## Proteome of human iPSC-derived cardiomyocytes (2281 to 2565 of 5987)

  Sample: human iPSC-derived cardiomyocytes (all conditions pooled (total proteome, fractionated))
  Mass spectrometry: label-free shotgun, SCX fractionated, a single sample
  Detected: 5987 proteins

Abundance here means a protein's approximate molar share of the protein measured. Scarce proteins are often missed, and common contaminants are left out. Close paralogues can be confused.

2281. STX8 [29 ppm]
2282. ATL2 [29 ppm]
2283. ATP6V1F [29 ppm]
2284. GFPT1 [29 ppm]
2285. UFL1 [29 ppm]
2286. WDR77 [29 ppm]
2287. CTPS1 [29 ppm]
2288. SUOX [29 ppm]
2289. STRN4 [29 ppm]
2290. CCDC6 [29 ppm]
2291. GOLGA2 [29 ppm]
2292. VPS36 [29 ppm]
2293. PTPA [29 ppm]
2294. BRCC3 [29 ppm]
2295. VPS26A [29 ppm]
2296. ARMC10 [29 ppm]
2297. CELF1 [29 ppm]
2298. EXOG [29 ppm]
2299. ARFGAP2 [29 ppm]
2300. CCDC136 [29 ppm]
2301. MRPS12 [29 ppm]
2302. CDK2AP1/CDK2AP2 [29 ppm]
2303. PNPLA4 [29 ppm]
2304. LHFPL2 [29 ppm]
2305. ZRANB2 [29 ppm]
2306. LIN7C [29 ppm]
2307. PTGR2 [29 ppm]
2308. BAG6 [29 ppm]
2309. CHCHD1 [29 ppm]
2310. WFS1 [29 ppm]
2311. ATPAF2 [28 ppm]
2312. TMEM43 [28 ppm]
2313. FLNB [28 ppm]
2314. NUP155 [28 ppm]
2315. NKX2-5 [28 ppm]
2316. NECTIN2 [28 ppm]
2317. PIGT [28 ppm]
2318. VNN2 [28 ppm]
2319. DLG1 [28 ppm]
2320. MFN1 [28 ppm]
2321. PEX11B [28 ppm]
2322. ATP1A3 [28 ppm]
2323. ANKLE2 [28 ppm]
2324. TUBG1/TUBG2 [28 ppm]
2325. ARMCX3 [28 ppm]
2326. SRP72 [28 ppm]
2327. NUP133 [28 ppm]
2328. MRPL27 [28 ppm]
2329. DENND10P1/DENND10 [28 ppm]
2330. MYBBP1A [28 ppm]
2331. SPRYD4 [28 ppm]
2332. CLPB [28 ppm]
2333. MARCKS [28 ppm]
2334. PLCXD3 [28 ppm]
2335. FTSJ3 [28 ppm]
2336. SEC63 [28 ppm]
2337. MMP24OS [28 ppm]
2338. GPC1 [28 ppm]
2339. CTPS2 [28 ppm]
2340. SELENOT [28 ppm]
2341. NUBP1 [28 ppm]
2342. GOLPH3 [28 ppm]
2343. MPST [28 ppm]
2344. MLF2 [28 ppm]
2345. GABARAPL2 [28 ppm]
2346. PRRC1 [28 ppm]
2347. CD151 [27 ppm]
2348. MBOAT7 [27 ppm]
2349. PLOD3 [27 ppm]
2350. CNPY3 [27 ppm]
2351. TOLLIP [27 ppm]
2352. TM9SF2 [27 ppm]
2353. MAK16 [27 ppm]
2354. MRPS18C [27 ppm]
2355. SLK [27 ppm]
2356. RHEB [27 ppm]
2357. EIF2B5 [27 ppm]
2358. MYOF [27 ppm]
2359. TPM4 [27 ppm]
2360. FCHO1 [27 ppm]
2361. LPCAT1 [27 ppm]
2362. HDHD2 [27 ppm]
2363. HUWE1 [27 ppm]
2364. FDX1 [27 ppm]
2365. ACP2 [27 ppm]
2366. UBR4 [27 ppm]
2367. NIFK [27 ppm]
2368. UACA [27 ppm]
2369. CEND1 [27 ppm]
2370. IPO9 [27 ppm]
2371. USP11 [27 ppm]
2372. PRPSAP2 [27 ppm]
2373. TCEA3 [27 ppm]
2374. PPIL3 [27 ppm]
2375. RAD21 [27 ppm]
2376. SYPL1 [27 ppm]
2377. DHODH [27 ppm]
2378. ERO1A [26 ppm]
2379. ORMDL1 [26 ppm]
2380. OSGEP [26 ppm]
2381. F10 [26 ppm]
2382. CSDE1 [26 ppm]
2383. RAP1B/RAP1BL [26 ppm]
2384. LAMB2 [26 ppm]
2385. C1orf198 [26 ppm]
2386. ACOX3 [26 ppm]
2387. EDARADD [26 ppm]
2388. RDH14 [26 ppm]
2389. RMDN3 [26 ppm]
2390. MYOZ1 [26 ppm]
2391. DYRK1A [26 ppm]
2392. CPS1 [26 ppm]
2393. BLVRA [26 ppm]
2394. ALG2 [26 ppm]
2395. SMNDC1 [26 ppm]
2396. WBP11 [26 ppm]
2397. PEX5 [26 ppm]
2398. LTN1 [26 ppm]
2399. HSPG2 [25 ppm]
2400. HYPK [25 ppm]
2401. LRRC57 [25 ppm]
2402. YIPF4 [25 ppm]
2403. MPI [25 ppm]
2404. INTS12 [25 ppm]
2405. CRLF3 [25 ppm]
2406. DNAJB2 [25 ppm]
2407. MECOM [25 ppm]
2408. COL5A1 [25 ppm]
2409. MZT2B/MZT2A [25 ppm]
2410. ENAH [25 ppm]
2411. SDHAF4 [25 ppm]
2412. CUL1 [25 ppm]
2413. PHIP [25 ppm]
2414. HCFC1 [25 ppm]
2415. WASF2 [25 ppm]
2416. FTO [25 ppm]
2417. BPNT1 [25 ppm]
2418. MAPK3 [25 ppm]
2419. TUBA4A [25 ppm]
2420. ARVCF [25 ppm]
2421. DPP7 [25 ppm]
2422. GUK1 [25 ppm]
2423. SAFB2 [25 ppm]
2424. NUBP2 [25 ppm]
2425. HEBP2 [25 ppm]
2426. ADPRS [25 ppm]
2427. ANTXR2 [25 ppm]
2428. IDE [24 ppm]
2429. KPNA1 [24 ppm]
2430. SUPV3L1 [24 ppm]
2431. TBL2 [24 ppm]
2432. DEGS1 [24 ppm]
2433. PSMF1 [24 ppm]
2434. CFAP20 [24 ppm]
2435. DPP3 [24 ppm]
2436. SPNS1 [24 ppm]
2437. CYFIP2 [24 ppm]
2438. PNPO [24 ppm]
2439. TMED5 [24 ppm]
2440. PTGR3 [24 ppm]
2441. VPS37C [24 ppm]
2442. SMARCC1 [24 ppm]
2443. USE1 [24 ppm]
2444. PTPMT1 [24 ppm]
2445. HARS1 [24 ppm]
2446. SLC1A4 [24 ppm]
2447. MTX3 [24 ppm]
2448. PAF1 [24 ppm]
2449. CSTF1 [24 ppm]
2450. ACOT7 [24 ppm]
2451. CADM4 [24 ppm]
2452. NDUFAF6 [24 ppm]
2453. RAD23A [24 ppm]
2454. DCTPP1 [24 ppm]
2455. AARS2 [24 ppm]
2456. GTF2F1 [24 ppm]
2457. NAXD [24 ppm]
2458. LIMS1 [24 ppm]
2459. PDK3 [24 ppm]
2460. UPF1 [24 ppm]
2461. RCSD1 [24 ppm]
2462. KCMF1 [24 ppm]
2463. CHORDC1 [24 ppm]
2464. PDP1 [24 ppm]
2465. SQSTM1 [24 ppm]
2466. RAB12 [24 ppm]
2467. KANK2 [23 ppm]
2468. EPB41L2 [23 ppm]
2469. WLS [23 ppm]
2470. WDR5 [23 ppm]
2471. RAP1GDS1 [23 ppm]
2472. NIF3L1 [23 ppm]
2473. MSH6 [23 ppm]
2474. STUM [23 ppm]
2475. C5orf24 [23 ppm]
2476. SCARB1 [23 ppm]
2477. EI24 [23 ppm]
2478. AQP1 [23 ppm]
2479. NFYA [23 ppm]
2480. HSPA13 [23 ppm]
2481. GSS [23 ppm]
2482. NLRP10 [23 ppm]
2483. ACOX1 [23 ppm]
2484. MTA1 [23 ppm]
2485. RBMS1 [23 ppm]
2486. FMOD [23 ppm]
2487. CTSA [23 ppm]
2488. CSTF3 [23 ppm]
2489. ZFTA [23 ppm]
2490. H2AX/H2AC21 [23 ppm]
2491. AGPAT1 [23 ppm]
2492. MAP6 [23 ppm]
2493. RAB5A [23 ppm]
2494. XRCC4 [23 ppm]
2495. USP7 [23 ppm]
2496. POFUT1 [23 ppm]
2497. TIMM21 [23 ppm]
2498. TRIR [23 ppm]
2499. ZNF821 [23 ppm]
2500. NDUFAF5 [23 ppm]
2501. PLRG1 [23 ppm]
2502. LMF2 [23 ppm]
2503. COA7 [23 ppm]
2504. CFD [23 ppm]
2505. EPN1 [23 ppm]
2506. BRI3BP [23 ppm]
2507. B4GAT1 [23 ppm]
2508. ANXA4 [22 ppm]
2509. ZC3H15 [22 ppm]
2510. PGP [22 ppm]
2511. DCUN1D1 [22 ppm]
2512. FADD [22 ppm]
2513. GBA1 [22 ppm]
2514. STX18 [22 ppm]
2515. NDUFAF1 [22 ppm]
2516. ASF1A [22 ppm]
2517. USP10 [22 ppm]
2518. INPP5A [22 ppm]
2519. EFHD1 [22 ppm]
2520. EPS15L1 [22 ppm]
2521. IGFBP7 [22 ppm]
2522. ZC3H14 [22 ppm]
2523. PPP3CA/PPP3CB [22 ppm]
2524. FSTL1 [22 ppm]
2525. GNAI3 [22 ppm]
2526. GPRIN1 [22 ppm]
2527. SMCHD1 [22 ppm]
2528. YME1L1 [22 ppm]
2529. CHMP2B [22 ppm]
2530. PGM3 [22 ppm]
2531. FBLIM1 [22 ppm]
2532. DCTN5 [22 ppm]
2533. CDK7 [22 ppm]
2534. SMIM1 [22 ppm]
2535. AURKAIP1 [22 ppm]
2536. RHOG [22 ppm]
2537. LIG3 [22 ppm]
2538. CAB39L [22 ppm]
2539. PTRH1 [22 ppm]
2540. IL31RA [22 ppm]
2541. GOSR1 [22 ppm]
2542. PIP4K2B [22 ppm]
2543. SLC44A2 [22 ppm]
2544. NUP160 [21 ppm]
2545. GTF2F2 [21 ppm]
2546. COPS6 [21 ppm]
2547. TTC19 [21 ppm]
2548. TEKT5 [21 ppm]
2549. ZW10 [21 ppm]
2550. ZNF512 [21 ppm]
2551. PRORP [21 ppm]
2552. ALG11 [21 ppm]
2553. LIN7A [21 ppm]
2554. LIN28A [21 ppm]
2555. JPH1 [21 ppm]
2556. TWF2 [21 ppm]
2557. LAS1L [21 ppm]
2558. COPS7A [21 ppm]
2559. PPID [21 ppm]
2560. CD2BP2 [21 ppm]
2561. SIPA1L3 [21 ppm]
2562. SART3 [21 ppm]
2563. NSUN2 [21 ppm]
2564. UTP4 [21 ppm]
2565. RBM26 [21 ppm]